**Irf2bpl Probable E3 ubiquitin-protein ligase IRF2BPL in Mus musculus (entries 1 to 157 of 315)**

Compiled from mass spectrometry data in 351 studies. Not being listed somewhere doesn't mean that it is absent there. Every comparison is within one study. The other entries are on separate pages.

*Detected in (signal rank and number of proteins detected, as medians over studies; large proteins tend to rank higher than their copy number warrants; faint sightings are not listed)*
  calvaria | #700 of 4600 (1 study)
  primary myoblasts | #1100 of 5000 (2 studies, 890 to 1300)
  Neuro-2a cells | #1500 of 6900 (3 studies, 1100 to 2300)
  muscle stem cells | #1400 of 5900 (2 studies, 1100 to 1700)
  pancreatic epithelial cells | #1400 of 5400 (1 study)
  cortical neurons (Mus musculus with West Nile virus) | #1300 of 4800 (1 study)
  glomeruli | #1900 of 9700 (1 study)
  neocortex | #1400 of 5100 (1 study)
  induced regulatory T cells | #1200 of 3800 (1 study)
  renal proximal tubule cells | #910 of 2000 (1 study)
  iKras PDAC cells | #1500 of 5100 (1 study)
  spleen T cells | #1200 of 3300 (1 study)
  neural stem cells | #1700 of 6500 (2 studies, 1500 to 2000)
  pluripotent stem cells | #1800 of 7000 (1 study)
  embryonic cerebral cortex | #1800 of 6200 (2 studies, 1500 to 2000)
  embryonic stem cells | #1600 of 5000 (24 studies, middle half 1300 to 2400)
  cortex | #1900 of 6700 (1 study)
  marginal zone B cells | #1600 of 4900 (1 study)
  splenic marginal zone B cells | #1700 of 4900 (1 study)
  mast cells | #1900 of 6600 (1 study)
  C2C12 cells | #1900 of 6100 (2 studies, 1400 to 2400)
  hippocampal neurons | #2200 of 8000 (1 study)
  C2C12 myotubes | #1800 of 5400 (2 studies)
  LM3 cells | #1900 of 5800 (1 study)
  pancreatic cancer cells | #2100 of 7100 (1 study)
  cardiac outflow tract | #2000 of 6200 (1 study)
  spermatogonia | #1900 of 5900 (2 studies)
  muscle satellite cells | #1300 of 2700 (1 study)
  adipose tissue | #2000 of 6500 (1 study)
  small intestine | #1900 of 6000 (2 studies, 1700 to 2100)
  N9 microglia | #2000 of 6300 (1 study)
  glomerulus | #2000 of 6300 (3 studies, 1600 to 3700)
  CGR8 cells | #2000 of 6000 (1 study)
  colon (Mus musculus with Citrobacter rodentium) | #1800 of 4700 (1 study)
  BV-2 cells | #2000 of 6100 (4 studies, 1300 to 3800)
  mammary tumor cells | #1400 of 2800 (2 studies, 1300 to 1500)
  ovary | #2200 of 6900 (2 studies, 1000 to 3400)
  NSC-34 cells | #2100 of 6300 (1 study)
  astrocytes | #2200 of 6800 (2 studies)
  kidney medullary cells | #1800 of 4200 (1 study)
  colon | #2500 of 8200 (4 studies, 1600 to 4000)
  microglia | #2200 of 6100 (8 studies, middle half 1700 to 2600)
  activated CD4+ T cells | #1900 of 4600 (2 studies, 1700 to 2200)
  cortical neurons | #2100 of 5500 (7 studies, 1000 to 3200)
  primary neurons | #2700 of 9200 (1 study)
  embryo head | #2500 of 7400 (1 study)
  spleen B cells | #2300 of 5900 (2 studies, 2100 to 2500)
  pancreatic islets | #2500 of 7200 (4 studies, 300 to 3500)
  cerebral cortex | #2500 of 6600 (5 studies, 1900 to 4400)
  Th2 cells | #2600 of 7200 (2 studies, 2500 to 2700)
  MPC3 cells | #1500 of 2500 (1 study)
  cerebellum | #2400 of 6300 (6 studies, 1500 to 3000)
  colon epithelial cells | #2600 of 6800 (3 studies, 2400 to 4400)
  hepatoma cells | #2900 of 8600 (1 study)
  CD8+ T cells | #2600 of 6700 (11 studies, middle half 2200 to 3400)
  spinal cord neural stem cells | #2300 of 5400 (1 study)
  aortic root | #1600 of 2400 (1 study)
  olfactory bulb | #2300 of 5200 (2 studies, 1500 to 3200)
  thoracic aorta | #2900 of 7900 (1 study)
  brain endothelial cells | #2300 of 4900 (4 studies, 2100 to 2500)
  submandibular gland | #2000 of 3900 (1 study)
  naive CD4+ T cells | #2000 of 3800 (3 studies, 1000 to 2400)
  LLC cells | #2400 of 5500 (1 study)
  NCU10K cells | #2000 of 3600 (1 study)
  gastruloids | #2400 of 5000 (1 study)
  sublingual gland | #2100 of 3900 (1 study)
  diaphragm | #2600 of 6100 (1 study)
  podocytes | #2500 of 5500 (2 studies, 2400 to 2600)
  KP-1 cells | #2000 of 3600 (1 study)
  kidney glomerulus | #3100 of 8800 (1 study)
  cortical cultures | #1700 of 2700 (2 studies, 610 to 2800)
  aorta | #2300 of 4800 (1 study)
  B16-F10 cells | #2900 of 7400 (1 study)
  skeletal muscle | #2900 of 7500 (2 studies, 2700 to 3200)
  cytotoxic T cells | #2700 of 6600 (5 studies, 2100 to 3200)
  lung | #2700 of 6500 (12 studies, middle half 1700 to 3100)
  IMG microglial cells | #3000 of 7700 (2 studies, 2600 to 3400)
  neuroblastoma tumor | #3100 of 8200 (2 studies, 3000 to 3200)
  RAW264.7 cells | #2400 of 5100 (4 studies, 1600 to 2700)
  embryonic fibroblasts | #2800 of 6500 (18 studies, middle half 1900 to 3300)
  forebrain | #3000 of 7600 (1 study)
  glomerular endothelial cells | #2200 of 4000 (1 study)
  blastocyst | #2300 of 4400 (3 studies, 1800 to 2500)
  natural killer cells | #2400 of 4600 (2 studies, 2100 to 2600)
  CLU177 cells | #2200 of 4100 (1 study)
  retina | #2900 of 6700 (4 studies, 2100 to 3800)
  lung fibroblasts | #3000 of 7100 (1 study)
  dentate gyrus granule cell layer | #2200 of 3700 (1 study)
  CD4+ T cells | #3000 of 7100 (6 studies, 1500 to 4800)
  Th17 cells | #2800 of 6000 (1 study)
  kidney | #3000 of 6700 (9 studies, middle half 2800 to 3500)
  BMA3.1A7 cells | #2700 of 5500 (1 study)
  KPK cells | #2200 of 3700 (1 study)
  mIMCD-3 cells | #2600 of 5100 (2 studies, 2000 to 3200)
  pancreatic cancer organoids | #2600 of 5100 (1 study)
  activated splenocytes | #2700 of 5000 (1 study)
  midbrain | #2700 of 5100 (1 study)
  anterior presomitic mesoderm | #3300 of 7500 (1 study)
  cortical thymic epithelial cells | #2100 of 2900 (1 study)
  inhibitory forebrain neurons | #2300 of 3800 (1 study)
  forearm bone | #3100 of 6400 (1 study)
  liver endothelial cells | #2400 of 4100 (1 study)
  pancreas | #3400 of 7900 (1 study)
  immortalized macrophages | #2700 of 4900 (1 study)
  large intestine | #3300 of 7300 (1 study)
  small cell lung cancer cells | #2900 of 5700 (1 study)
  γδT17 cells | #3100 of 6100 (1 study)
  posterior presomitic mesoderm | #3400 of 7400 (1 study)
  dentate gyrus | #2700 of 4700 (1 study)
  somites | #3400 of 7500 (1 study)
  tendon | #2400 of 3600 (1 study)
  NIH-3T3 cells | #2900 of 5300 (6 studies, 600 to 3800)
  stomach | #3500 of 7700 (3 studies, 3400 to 5200)
  spinal cord stem cell cultures | #3500 of 7700 (1 study)
  B16 cells | #3000 of 5600 (1 study)
  skin fibroblasts | #3000 of 5400 (1 study)
  bone marrow-derived macrophages | #3200 of 6200 (7 studies, 2200 to 4200)
  fibroblasts | #3300 of 6400 (2 studies, 2700 to 3800)
  forebrain excitatory neurons | #2800 of 4700 (1 study)
  liver | #3300 of 6500 (22 studies, middle half 2600 to 4200)
  heart | #2800 of 4600 (5 studies, 2500 to 4500)
  gonadal adipose tissue | #3300 of 6400 (1 study)
  immortalized bone marrow-derived macrophages | #2900 of 4900 (3 studies, 2700 to 3600)
  cortical cultures (Mus musculus with Human alphaherpesvirus 1) | #2700 of 4100 (1 study)
  brown adipose tissue | #3200 of 6000 (3 studies, 2500 to 3800)
  GT1-7 cells | #2500 of 3700 (1 study)
  T cells | #3300 of 6100 (3 studies, 1600 to 3500)
  hippocampus | #3300 of 6200 (12 studies, middle half 2200 to 3600)
  spleen | #3700 of 7800 (8 studies, middle half 3300 to 4000)
  cultured microglia | #3500 of 7000 (1 study)
  cortico-hippocampal neurons | #2700 of 4000 (1 study)
  ML-1 cells | #3700 of 7000 (1 study)
  peritoneal macrophages | #3600 of 6800 (1 study)
  neural progenitor cells | #3000 of 4600 (2 studies, 1400 to 4600)
  pelvis | #3500 of 6100 (1 study)
  subcutaneous white adipose tissue | #3800 of 7100 (2 studies, 3400 to 4100)
  sciatic nerve | #3300 of 5500 (2 studies, 2200 to 4500)
  lung tumor | #3200 of 5000 (2 studies, 2700 to 3700)
  neural retina | #3600 of 6200 (2 studies, 3300 to 3800)
  brain | #3800 of 6900 (15 studies, middle half 3200 to 4100)
  E0771 cells | #3500 of 6000 (1 study)
  striatum | #3700 of 6500 (3 studies, 2200 to 3900)
  J774A.1 cells | #3600 of 5900 (1 study)
  thymus | #4200 of 7900 (2 studies, 3100 to 5200)
  B cells | #3800 of 6800 (2 studies, 2600 to 5100)
  nucleus accumbens | #3400 of 5400 (1 study)
  lymph node T cells | #4000 of 7000 (1 study)
  cortical astrocytes | #3900 of 6500 (1 study)
  testis | #4400 of 8400 (3 studies, 3600 to 4900)
  pericytes | #3400 of 5000 (1 study)
  MEF cells | #3400 of 5100 (1 study)
  intestine | #4300 of 7800 (2 studies, 3000 to 5500)
  prefrontal cortex | #3800 of 6300 (2 studies, 3700 to 4000)
  MH22a cells | #3800 of 6300 (1 study)
  visceral adipose tissue | #3900 of 6400 (2 studies, 2500 to 5200)
  liver sinusoidal endothelial cells | #4000 of 6500 (1 study)
  subcutaneous adipose tissue | #3900 of 6200 (2 studies, 2500 to 5300)